## HAUS augmin-like complex, subunit 6 (Haus6), Mus musculus

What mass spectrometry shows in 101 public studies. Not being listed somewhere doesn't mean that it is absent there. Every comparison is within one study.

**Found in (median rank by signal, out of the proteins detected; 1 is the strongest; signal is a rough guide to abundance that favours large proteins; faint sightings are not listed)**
MH22a cells [rank 800 of 6300 (1 study)]
oocytes [rank 700 of 3500 (2 studies, 690 to 700)]
spermatogonia [rank 1200 of 4600 (1 study)]
blood progenitor cells [rank 2000 of 8300 (1 study)]
mast cells [rank 1800 of 6600 (1 study)]
lymph node T cells [rank 2100 of 7000 (1 study)]
reticulocytes [rank 1200 of 2500 (1 study)]
Th2 cells [rank 2100 of 7200 (2 studies, 1800 to 2500)]
pluripotent stem cells [rank 2100 of 7000 (1 study)]
posterior presomitic mesoderm [rank 2400 of 7400 (1 study)]
anterior presomitic mesoderm [rank 2500 of 7500 (1 study)]
mini-oocytes [rank 2300 of 6000 (1 study)]
somites [rank 2600 of 7500 (1 study)]
ML-1 cells [rank 2700 of 7000 (1 study)]
NIH-3T3 cells [rank 2800 of 6800 (1 study)]
CD8+ T cells [rank 2800 of 6900 (6 studies, 1900 to 4800)]
full-grown oocytes [rank 2200 of 4200 (1 study)]
CGR8 cells [rank 2700 of 6000 (1 study)]
bone marrow inflammatory monocytes [rank 2900 of 6700 (1 study)]
embryonic fibroblasts [rank 3000 of 6800 (7 studies, 2100 to 4400)]
B cells [rank 3100 of 6800 (2 studies, 2300 to 3800)]
embryonic stem cells [rank 2700 of 5000 (13 studies, middle half 2500 to 2800)]
activated B cells [rank 3500 of 7800 (2 studies)]
retinal progenitor cells [rank 2800 of 4700 (1 study)]
head [rank 3000 of 5800 (1 study)]
cytotoxic T cells [rank 3300 of 6600 (5 studies, 2700 to 3800)]
gastruloids [rank 2900 of 5000 (1 study)]
neocortex [rank 3000 of 5100 (1 study)]
Ba/F3 cells [rank 3100 of 5300 (2 studies, 2800 to 3400)]
spinal cord stem cell cultures [rank 3800 of 7700 (1 study)]
embryo [rank 3200 of 5700 (1 study)]
testis [rank 4100 of 8900 (2 studies, 3000 to 5100)]
T cells [rank 3500 of 6100 (1 study)]
LLC cells [rank 3400 of 5500 (1 study)]
fibroblasts [rank 3600 of 6400 (2 studies, 3100 to 4100)]
C2C12 cells [rank 3600 of 6100 (2 studies, 3000 to 4100)]
mIMCD-3 cells [rank 3200 of 4700 (1 study)]
hepatoma cells [rank 4300 of 8600 (1 study)]
Th17 cells [rank 3700 of 6000 (1 study)]
CD4+ T cells [rank 4100 of 7200 (4 studies, 3300 to 4900)]
BV-2 cells [rank 4400 of 8100 (1 study)]
B16 cells [rank 3700 of 5600 (1 study)]
spleen [rank 4300 of 7300 (2 studies, 3300 to 5300)]
neural progenitor cells [rank 4000 of 6300 (1 study)]
embryonic cerebral cortex [rank 3700 of 5300 (1 study)]
LM3 cells [rank 3900 of 5800 (1 study)]
IMG microglial cells [rank 4500 of 7700 (2 studies, 4200 to 4900)]
kidney [rank 4300 of 6800 (1 study)]
kidney glomerulus [rank 5000 of 8800 (1 study)]
thymus [rank 4800 of 8000 (1 study)]
MIN6 cells [rank 4900 of 8300 (1 study)]
hematopoietic progenitor cells [rank 4500 of 6600 (1 study)]
pancreatic cancer cells [rank 4700 of 7100 (1 study)]
glomeruli [rank 6000 of 9700 (1 study)]
lung [rank 6300 of 9700 (1 study)]

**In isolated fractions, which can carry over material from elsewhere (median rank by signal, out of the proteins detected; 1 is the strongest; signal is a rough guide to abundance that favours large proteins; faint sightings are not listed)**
pluripotent stem cells, chromatin [rank 1700 of 5600 (1 study)]

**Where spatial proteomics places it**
actin-binding proteins [cortical neurons, primary neurons]
cytoplasm [liver]

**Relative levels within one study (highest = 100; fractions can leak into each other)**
BV-2 cells 100, microglia 18, cultured microglia 2

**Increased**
anti-IgM (40 h) vs naive — B cells purified from lymph nodes of adult C57BL/6 mice — 1.5x (n=3)
anti-IgM + anti-CD40 (40 h) vs naive — B cells purified from lymph nodes of adult C57BL/6 mice — 1.7x (n=3)
anti-IgM + anti-CD40 + IL-4 (40 h) vs naive — B cells purified from lymph nodes of adult C57BL/6 mice — 1.8x (n=3)
anti-IgM + IL-4 (40 h) vs naive — B cells purified from lymph nodes of adult C57BL/6 mice — 2x (n=3)
wild-type Citrobacter rodentium infection vs uninfected — intestinal epithelial cells isolated from the colon of mice — 1.5x (n=2)
ethanol vs untreated, in wild-type cells — mouse kidney medullary (KM) cells — quantified only in WT EtOH (n=3)

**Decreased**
CD3/CD28 activation for 24 h vs non-stimulated, empty vector — primary CD4+ T cells from mice transduced with an empty vector — 1.5x (n=4)
CYLD-deficient vs wild-type, day 3 of reprogramming — mouse embryonic fibroblasts and early iPSC colonies during reprogramming with Yamanaka factors — 1.5x (n=3)

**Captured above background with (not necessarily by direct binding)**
TurboID-expressing cells vs untransduced cells, both with biotin and PBS — streptavidin pull-downs of biotinylated proteins from BV-2 mouse microglia expressing TurboID alone vs streptavidin pull-downs of biotinylated proteins from untransduced BV-2 mouse microglia — 76x (n=3)
Homer1 turboID vs cytosolic turboID — streptavidin pull-downs of biotinylated proteins from mouse cortical neurons — 2.1x (n=2)
full-length ZFP57-TurboID pull-down vs TurboID alone — streptavidin pull-downs of biotinylated proteins from nuclei of mouse embryonic stem cells — 91x (n=4)
biotin-labelled p300 proximity pull-down vs no-biotin control — streptavidin pull-downs from mouse embryonic stem cells expressing a p300 proximity-labelling fusion — 340x (n=6)
biotin-labelled p300 proximity pull-down vs no-biotin control — streptavidin pull-downs from mouse gastruloids expressing a p300 proximity-labelling fusion — 7.7x (n=3)
BirA*-ILK proximity labelling vs BirA* control — streptavidin pull-downs of biotinylated proteins from mouse im-PSC-C2 pancreatic fibroblasts — 2.2x (n=3)
BIN1 isoform 1-TurboID vs cytosolic TurboID proximity labeling — streptavidin pull-downs of TurboID-biotinylated proteins from mouse N2a neuroblastoma cells stably expressing TurboID, labelled with 50 µM biotin for 30 min — 2.2x (n=3)

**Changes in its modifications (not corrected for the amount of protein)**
S124 phosphorylation (Q8CB73): 32 °C vs 37 °C, both in 350 mOsm/l medium — quiescent primary lung fibroblasts from mice, grown to confluence in culture — 1.6x lower (n=2)
S262 phosphorylation (Q8CB73): 32 °C vs 37 °C, both in 350 mOsm/l medium — quiescent primary lung fibroblasts from mice, grown to confluence in culture — 1.6x lower (n=2)
S29 phosphorylation (Q8CB73): 32 °C vs 37 °C, both in 350 mOsm/l medium — quiescent primary lung fibroblasts from mice, grown to confluence in culture — 1.6x lower (n=2)
S386 phosphorylation (Q6NV99): TNF vs untreated, both insulin-stimulated — mouse 3T3-L1 adipocytes differentiated in culture — 2.1x higher (n=4)
S386 phosphorylation (Q6NV99): TNF vs untreated, both unstimulated — mouse 3T3-L1 adipocytes differentiated in culture — 1.7x higher (n=4)
S386 phosphorylation (Q6NV99): HBSS starvation (1 h) vs fed DMEM, in ULK1-re-expressing cells — ULK1/ULK2 double knockout mouse embryonic fibroblasts — 1.8x higher (n=5)
S505 phosphorylation (Q6NV99): etoposide (0.5 µM, 4 h) vs untreated — mouse embryonic stem cells grown in SILAC medium — 2.7x lower (n=2)
S550 phosphorylation (Q6NV99): HBSS starvation (1 h) vs fed DMEM, in ULK1-re-expressing cells — ULK1/ULK2 double knockout mouse embryonic fibroblasts — 1.6x lower (n=5)
S550 phosphorylation (Q6NV99): etoposide (0.5 µM, 4 h) vs untreated — mouse embryonic stem cells grown in SILAC medium — 2.2x lower (n=2)
S750 phosphorylation (Q6NV99): cisplatin (5 µM, 4 h) vs untreated — mouse embryonic stem cells grown in SILAC medium — 1.5x lower (n=6)